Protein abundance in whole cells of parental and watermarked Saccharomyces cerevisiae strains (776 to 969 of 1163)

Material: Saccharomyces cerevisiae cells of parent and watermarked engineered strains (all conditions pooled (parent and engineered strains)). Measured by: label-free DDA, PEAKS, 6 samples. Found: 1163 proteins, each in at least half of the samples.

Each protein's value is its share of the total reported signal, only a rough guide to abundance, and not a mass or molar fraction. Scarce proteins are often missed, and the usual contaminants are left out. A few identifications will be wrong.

PRE7 – Proteasome subunit beta type-6 [P23724]  24 ppm, found in 5 of 6
CRN1 – Coronin-like protein [Q06440]  24 ppm, found in 5 of 6
RPN3 – 26S proteasome regulatory subunit RPN3 [P40016]  24 ppm
PSE1 – Importin subunit beta-3 [P32337]  24 ppm
DNM1 – Dynamin-related protein DNM1 [P54861]  24 ppm
TSR1 – Ribosome biogenesis protein TSR1 [Q07381]  23 ppm
GIM5 – Prefoldin subunit 5 [Q04493]  23 ppm
REH1 – Cytoplasmic 60S subunit biogenesis factor REH1 [Q06709]  23 ppm, found in 5 of 6
SNF1 – Carbon catabolite-derepressing protein kinase [P06782]  23 ppm
AAH1 – Adenine deaminase [P53909]  23 ppm
PRS2 – Ribose-phosphate pyrophosphokinase 2 [P38620]  23 ppm
PDR16 – Phosphatidylinositol transfer protein PDR16 [P53860]  23 ppm
CDC37 – Hsp90 co-chaperone Cdc37 [P06101]  23 ppm
RPS29A – Small ribosomal subunit protein uS14A [P41057]  23 ppm, found in 5 of 6
RSC8 – Chromatin structure-remodeling complex protein RSC8 [P43609]  23 ppm, found in 5 of 6
ERG25 – C-4 methylsterol oxidase ERG25 [P53045]  23 ppm
HMG1 – 3-hydroxy-3-methylglutaryl-coenzyme A reductase 1 [P12683]  23 ppm
HOC1 – Putative glycosyltransferase HOC1 [P47124]  23 ppm, found in 5 of 6
FRD1 – Fumarate reductase 1 [P32614]  22 ppm
NIP7 – 60S ribosome subunit biogenesis protein NIP7 [Q08962]  22 ppm
SEC21 – Coatomer subunit gamma [P32074]  22 ppm
PPH22 – Serine/threonine-protein phosphatase PP2A-2 catalytic subunit [P23595]  22 ppm
SSA4 – Heat shock protein SSA4 [P22202]  22 ppm
NFU1 – NifU-like protein, mitochondrial [P32860]  22 ppm
TOM20 – Mitochondrial import receptor subunit TOM20 [P35180]  22 ppm
DAP1 – Damage response protein 1 [Q12091]  22 ppm
PMT4 – Dolichyl-phosphate-mannose--protein mannosyltransferase 4 [P46971]  22 ppm, found in 3 of 6
SDH1 – Succinate dehydrogenase [ubiquinone] flavoprotein subunit, mitochondrial [Q00711]  22 ppm
SRP72 – Signal recognition particle subunit SRP72 [P38688]  22 ppm
RRP3 – ATP-dependent rRNA helicase RRP3 [P38712]  22 ppm
LSC2 – Succinate--CoA ligase [ADP-forming] subunit beta, mitochondrial [P53312]  22 ppm
KRE2 – Glycolipid 2-alpha-mannosyltransferase [P27809]  21 ppm
MRT4 – Ribosome assembly factor MRT4 [P33201]  21 ppm
YPT6 – GTP-binding protein YPT6 [Q99260]  21 ppm, found in 4 of 6
YJL055W – LOG family protein YJL055W [P47044]  21 ppm
MEX67 – mRNA export factor MEX67 [Q99257]  21 ppm
VAC8 – Vacuolar protein 8 [P39968]  21 ppm
IMD4 – Inosine-5'-monophosphate dehydrogenase 4 [P50094]  21 ppm
GDH3 – NADP-specific glutamate dehydrogenase 2 [P39708]  21 ppm, found in 5 of 6
PGA3 – Plasma membrane-associated coenzyme Q6 reductase PGA3 [Q12746]  21 ppm
CYC8 – General transcriptional corepressor CYC8 [P14922]  21 ppm
GOR1 – Glyoxylate reductase 1 [P53839]  21 ppm
SLA1 – Actin cytoskeleton-regulatory complex protein SLA1 [P32790]  21 ppm
ARI1 – NADPH-dependent aldehyde reductase ARI1 [P53111]  21 ppm
TIF4631 – Eukaryotic initiation factor 4F subunit p150 [P39935]  21 ppm
HCR1 – Eukaryotic translation initiation factor 3 subunit J [Q05775]  20 ppm
YOL098C – Uncharacterized protein YOL098C [Q12496]  20 ppm
YPT52 – GTP-binding protein YPT52 [P36018]  20 ppm
SEC22 – Protein transport protein SEC22 [P22214]  20 ppm
RPA49 – DNA-directed RNA polymerase I subunit RPA49 [Q01080]  20 ppm
YCF1 – Metal resistance protein YCF1 [P39109]  20 ppm
TPD3 – Protein phosphatase PP2A regulatory subunit A [P31383]  20 ppm
SPT16 – FACT complex subunit SPT16 [P32558]  20 ppm
RPF2 – Ribosome biogenesis protein RPF2 [P36160]  20 ppm, found in 5 of 6
VMA10 – V-type proton ATPase subunit G [P48836]  20 ppm, found in 5 of 6
PCM1 – Phosphoacetylglucosamine mutase [P38628]  20 ppm, found in 5 of 6
XRN1 – 5'-3' exoribonuclease 1 [P22147]  20 ppm
GSF2 – Glucose-signaling factor 2 [Q04697]  19 ppm, found in 5 of 6
RVB2 – RuvB-like protein 2 [Q12464]  19 ppm, found in 5 of 6
SGN1 – RNA-binding protein SGN1 [P40561]  19 ppm
MEU1 – S-methyl-5'-thioadenosine phosphorylase [Q07938]  19 ppm, found in 4 of 6
OSH7 – Oxysterol-binding protein homolog 7 [P38755]  19 ppm
SHE10 – Outer spore wall assembly protein SHE10 [P53075]  19 ppm
QCR10 – Cytochrome b-c1 complex subunit 10, mitochondrial [P37299]  19 ppm, found in 5 of 6
ATP20 – ATP synthase subunit g, mitochondrial [Q12233]  19 ppm, found in 3 of 6
NAN1 – NET1-associated nuclear protein 1 [Q02931]  19 ppm
SRP68 – Signal recognition particle subunit SRP68 [P38687]  19 ppm
PAN5 – 2-dehydropantoate 2-reductase [P38787]  18 ppm
RPL36A – Large ribosomal subunit protein eL36A [P05745]  18 ppm
HEF3 – Elongation factor 3B [P53978]  18 ppm, found in 4 of 6
VTC2 – Vacuolar transporter chaperone complex subunit 2 [P43585]  18 ppm
DBP3 – ATP-dependent RNA helicase DBP3 [P20447]  18 ppm
PSK1 – Serine/threonine-protein kinase PSK1 [P31374]  18 ppm, found in 5 of 6
TDH1 – Glyceraldehyde-3-phosphate dehydrogenase 1 [P00360]  18 ppm
RIM1 – Single-stranded DNA-binding protein RIM1, mitochondrial [P32445]  18 ppm
VIP1 – Inositol hexakisphosphate and diphosphoinositol-pentakisphosphate kinase [Q06685]  18 ppm
DIM1 – Dimethyladenosine transferase [P41819]  18 ppm
APT1 – Adenine phosphoribosyltransferase 1 [P49435]  18 ppm, found in 4 of 6
GRX1 – Glutaredoxin-1 [P25373]  18 ppm, found in 5 of 6
MET7 – Folylpolyglutamate synthase [Q08645]  17 ppm
STT3 – Dolichyl-diphosphooligosaccharide--protein glycosyltransferase subunit STT3 [P39007]  17 ppm, found in 5 of 6
PDR12 – ATP-dependent permease PDR12 [Q02785]  17 ppm
YPK1 – Serine/threonine-protein kinase YPK1 [P12688]  17 ppm
HTZ1 – Histone H2A.Z [Q12692]  17 ppm, found in 3 of 6
UTP15 – U3 small nucleolar RNA-associated protein 15 [Q04305]  17 ppm
RNQ1 – [PIN+] prion protein RNQ1 [P25367]  17 ppm
MEF1 – Elongation factor G, mitochondrial [P25039]  17 ppm, found in 5 of 6
MNN11 – Probable alpha-1,6-mannosyltransferase MNN11 [P46985]  17 ppm
YNL108C – Uncharacterized protein YNL108C [P53929]  17 ppm
MAP2 – Methionine aminopeptidase 2 [P38174]  17 ppm, found in 5 of 6
SEC63 – Protein translocation protein SEC63 [P14906]  17 ppm
YPT31 – GTP-binding protein YPT31/YPT8 [P38555]  17 ppm, found in 3 of 6
RET2 – Coatomer subunit delta [P43621]  17 ppm, found in 5 of 6
RPN13 – 26S proteasome regulatory subunit RPN13 [O13563]  17 ppm
SDS23 – Protein SDS23 [P53172]  17 ppm
ATP15 – ATP synthase subunit epsilon, mitochondrial [P21306]  17 ppm
PDR5 – Pleiotropic ABC efflux transporter of multiple drugs [P33302]  16 ppm
MNN1 – Alpha-1,3-mannosyltransferase MNN1 [P39106]  16 ppm, found in 5 of 6
VID27 – Vacuolar import and degradation protein 27 [P40157]  16 ppm
LEU9 – 2-isopropylmalate synthase 2, mitochondrial [Q12166]  16 ppm
TIF35 – Eukaryotic translation initiation factor 3 subunit G [Q04067]  16 ppm, found in 3 of 6
SER2 – Phosphoserine phosphatase [P42941]  16 ppm
NHP6A – Non-histone chromosomal protein 6A [P11632]  16 ppm, found in 3 of 6
GDA1 – Guanosine-diphosphatase [P32621]  16 ppm
ISD11 – Protein ISD11 [Q6Q560]  16 ppm
PPX1 – Polyphosphatase [P38698]  15 ppm, found in 5 of 6
SCD6 – Protein SCD6 [P45978]  15 ppm
PLB1 – Lysophospholipase 1 [P39105]  15 ppm
PHO86 – Inorganic phosphate transporter PHO86 [P46956]  15 ppm, found in 5 of 6
CTR9 – RNA polymerase-associated protein CTR9 [P89105]  15 ppm
YDL086W – Putative carboxymethylenebutenolidase [Q07505]  15 ppm, found in 4 of 6
OST1 – Dolichyl-diphosphooligosaccharide--protein glycosyltransferase subunit 1 [P41543]  15 ppm
HRR25 – Casein kinase I homolog HRR25 [P29295]  15 ppm
HHO1 – Histone H1 [P53551]  14 ppm
FRA1 – Putative Xaa-Pro aminopeptidase FRA1 [Q07825]  14 ppm
HMT1 – Protein arginine N-methyltransferase 1 [P38074]  14 ppm
PNP1 – Purine nucleoside phosphorylase [Q05788]  14 ppm
RLP24 – Ribosome biogenesis protein RLP24 [Q07915]  14 ppm
ELP3 – Elongator complex protein 3 [Q02908]  14 ppm
MMS2 – Ubiquitin-conjugating enzyme variant MMS2 [P53152]  14 ppm
NOG2 – Nucleolar GTP-binding protein 2 [P53742]  14 ppm
CAF20 – Cap-associated protein CAF20 [P12962]  14 ppm
EFM5 – Protein-lysine N-methyltransferase EFM5 [P53200]  14 ppm, found in 4 of 6
CAP2 – F-actin-capping protein subunit beta [P13517]  14 ppm
MRPS9 – Small ribosomal subunit protein uS9m [P38120]  14 ppm
CDC42 – Cell division control protein 42 [P19073]  14 ppm, found in 4 of 6
DBP9 – ATP-dependent RNA helicase DBP9 [Q06218]  14 ppm, found in 5 of 6
SRM1 – Guanine nucleotide exchange factor SRM1 [P21827]  13 ppm
PCS60 – Oxalate--CoA ligase [P38137]  13 ppm
CRM1 – Exportin-1 [P30822]  13 ppm
BAT2 – Branched-chain-amino-acid aminotransferase, cytosolic [P47176]  13 ppm
CKI1 – Choline kinase [P20485]  13 ppm
MKT1 – Post-transcriptional regulator MKT1 [P40850]  13 ppm
YMC1 – Mitochondrial glycine transporter YMC1 [P32331]  13 ppm
XPT1 – Xanthine phosphoribosyltransferase 1 [P47165]  13 ppm
BRX1 – Ribosome biogenesis protein BRX1 [Q08235]  13 ppm, found in 5 of 6
MRPL10 – Large ribosomal subunit protein uL15m [P36520]  13 ppm
HOG1 – Mitogen-activated protein kinase HOG1 [P32485]  13 ppm, found in 5 of 6
MAK21 – Ribosome biogenesis protein MAK21 [Q12176]  13 ppm
BNA4 – Kynurenine 3-monooxygenase [P38169]  13 ppm
GBP2 – Serine/arginine (SR)-type shuttling mRNA binding protein GBP2 [P25555]  13 ppm
YIL002W-A – Uncharacterized protein YIL002W-A [Q3E7Z5]  13 ppm
TIM23 – Mitochondrial import inner membrane translocase subunit TIM23 [P32897]  13 ppm, found in 4 of 6
UFD1 – Ubiquitin fusion degradation protein 1 [P53044]  13 ppm
RSC6 – Chromatin structure-remodeling complex protein RSC6 [P25632]  13 ppm
DHH1 – ATP-dependent RNA helicase DHH1 [P39517]  13 ppm, found in 4 of 6
NUC1 – Mitochondrial nuclease [P08466]  13 ppm
CAF16 – CCR4-associated factor 16 [P43569]  13 ppm
END3 – Actin cytoskeleton-regulatory complex protein END3 [P39013]  13 ppm
NIF3 – NGG1-interacting factor 3 [P53081]  12 ppm
ENT2 – Epsin-2 [Q05785]  12 ppm, found in 5 of 6
CHS5 – Chitin biosynthesis protein CHS5 [Q12114]  12 ppm, found in 5 of 6
CAR2 – Ornithine aminotransferase [P07991]  12 ppm
AIM17 – Probable oxidoreductase AIM17 [P23180]  12 ppm, found in 4 of 6
SXM1 – Importin beta SMX1 [Q04175]  12 ppm
YGL242C – Ankyrin repeat-containing protein YGL242C [P53066]  12 ppm
UBP1 – Ubiquitin carboxyl-terminal hydrolase 1 [P25037]  12 ppm
LCB1 – Serine palmitoyltransferase 1 [P25045]  12 ppm
ISC1 – Inositol phosphosphingolipids phospholipase C [P40015]  12 ppm
CDC3 – Cell division control protein 3 [P32457]  12 ppm, found in 3 of 6
NCE103 – Carbonic anhydrase [P53615]  12 ppm, found in 5 of 6
NUM1 – Nuclear migration protein NUM1 [Q00402]  12 ppm, found in 4 of 6
TDA3 – Putative oxidoreductase TDA3 [P38758]  12 ppm, found in 5 of 6
RRS1 – Regulator of ribosome biosynthesis [Q08746]  12 ppm
APD1 – Actin patches distal protein 1 [P38281]  11 ppm
SSO2 – Protein SSO2 [P39926]  11 ppm
NSA2 – Ribosome biogenesis protein NSA2 [P40078]  11 ppm, found in 5 of 6
DRS1 – ATP-dependent RNA helicase DRS1 [P32892]  11 ppm
YCK1 – Casein kinase I homolog 1 [P23291]  11 ppm
YKE2 – Prefoldin subunit 6 [P52553]  11 ppm
UGA1 – 4-aminobutyrate aminotransferase [P17649]  11 ppm
RRB1 – Ribosome assembly protein RRB1 [Q04225]  11 ppm
PET10 – Protein PET10 [P36139]  11 ppm, found in 4 of 6
TRM8 – tRNA (guanine-N(7)-)-methyltransferase [Q12009]  11 ppm
DRE2 – Fe-S cluster assembly protein DRE2 [P36152]  11 ppm, found in 5 of 6
MRP1 – Small ribosomal subunit protein mS43 [P10662]  11 ppm, found in 3 of 6
GLO3 – ADP-ribosylation factor GTPase-activating protein GLO3 [P38682]  11 ppm, found in 4 of 6
ERO1 – Endoplasmic oxidoreductin-1 [Q03103]  11 ppm
TUM1 – Thiosulfate sulfurtransferase TUM1 [Q08686]  11 ppm, found in 3 of 6
PTM1 – Membrane protein PTM1 [P32857]  11 ppm
LSM12 – Protein LSM12 [P38828]  11 ppm, found in 5 of 6
FSH3 – Family of serine hydrolases 3 [Q99369]  11 ppm, found in 5 of 6
SOD2 – Superoxide dismutase [Mn], mitochondrial [P00447]  10 ppm, found in 4 of 6
NET1 – Nucleolar protein NET1 [P47035]  10 ppm
UTP4 – U3 small nucleolar RNA-associated protein 4 [Q06679]  10 ppm
PRO1 – Glutamate 5-kinase [P32264]  10 ppm, found in 5 of 6
PWP1 – Periodic tryptophan protein 1 [P21304]  10 ppm
ARO7 – Chorismate mutase [P32178]  10 ppm
CEG1 – mRNA-capping enzyme subunit alpha [Q01159]  10 ppm
RBG1 – Ribosome-interacting GTPase 1 [P39729]  10 ppm, found in 5 of 6
ERV1 – Mitochondrial FAD-linked sulfhydryl oxidase ERV1 [P27882]  10 ppm, found in 4 of 6
ARC35 – Actin-related protein 2/3 complex subunit 2 [P53731]  10 ppm
MSS51 – Protein MSS51, mitochondrial [P32335]  10 ppm, found in 4 of 6
GCD6 – Translation initiation factor eIF2B subunit epsilon [P32501]  9.9 ppm